Title: Lipid species in human kidney cancer cell lines

Kidney cancer cell lines from the Cancer Cell Line Encyclopedia were cultured without treatment. Their lipids were extracted with isopropanol and profiled on a targeted reversed-phase LC-MS panel in positive ion mode, which covers the main glycerophospholipid, sphingolipid and neutral lipid classes.

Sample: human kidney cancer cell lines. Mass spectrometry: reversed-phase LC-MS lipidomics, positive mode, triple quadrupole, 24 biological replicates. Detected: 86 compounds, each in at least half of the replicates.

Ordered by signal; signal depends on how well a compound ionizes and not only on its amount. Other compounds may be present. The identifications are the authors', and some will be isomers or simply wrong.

Rank	Name
1	PC 34:1
2	PC 32:1
3	PC 36:2
4	PC 34:2
5	SM 34:1;O2
6	PC 36:1
7	SM 40:1;O2
8	SM with a 24:1 acyl chain
9	PC 32:0
10	PC 36:4
11	SM with a 22:1 acyl chain
12	PC 36:3
13	PC 38:5
14	PC 38:4
15	SM 34:2;O2
16	PC 38:6
17	PC 38:2
18	PC 32:2
19	SM with a 24:0 acyl chain
20	CE 18:1
21	TG 52:2
22	SM with a 14:0 acyl chain
23	CE 20:4
24	TG 54:3
25	TG 52:1
26	TG 54:2
27	LPC 16:0
28	TG 50:1
29	CE 18:2
30	LPC 18:0
31	LPC 20:3
32	CE 22:6
33	PC 34:3
34	TG 52:3
35	LPC 20:4
36	TG 50:2
37	LPC 18:1
38	TG 56:6
39	TG 56:8
40	TG 54:4
41	SM with a 18:1 acyl chain
42	PC 34:4
43	TG 56:3
44	SM with a 18:0 acyl chain
45	CE 16:1
46	PC 40:6
47	TG 56:5
48	TG 54:6
49	TG 54:5
50	TG 58:6
51	TG 58:7
52	TG 54:1
53	TG 48:1
54	TG 56:4
55	CE 16:0
56	CE 20:5
57	LPE 18:0
58	TG 56:7
59	CE 20:3
60	LPE 22:6
61	TG 50:3
62	TG 48:0
63	DG 36:1
64	TG 52:4
65	TG 48:2
66	TG 56:2
67	DG 34:2
68	TG 50:0
69	TG 54:7
70	LPC 22:6
71	TG 52:5
72	DG 34:1
73	LPE 18:1
74	TG 58:8
75	TG 46:0
76	CE 18:3
77	CE 18:0
78	TG 46:1
79	LPE 20:4
80	DG 36:2
81	LPE 16:0
82	SM with a 18:2 acyl chain
83	CE 14:0
84	LPC 16:1
85	LPC 18:2
86	TG 48:3

PC 34:1, PC 32:1 and PC 36:2 dominate, as expected for membrane phosphatidylcholine built largely from palmitate and oleate. Sphingomyelin SM 34:1;O2 is the leading sphingolipid, and triacylglycerols such as TG 52:2 appear near cholesteryl esters just below the top twenty.